Title: Cavia porcellus Rpl5 – Ribosomal_L18_c domain-containing protein

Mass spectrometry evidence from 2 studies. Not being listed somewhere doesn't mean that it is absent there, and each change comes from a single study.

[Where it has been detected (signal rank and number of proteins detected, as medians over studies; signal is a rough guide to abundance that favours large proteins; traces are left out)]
- retina; #250 of 6600 (1 study)
- sclera; #290 of 6100 (1 study)
- choroid; #420 of 6700 (1 study)
- cochlea; #840 of 1300 (1 study)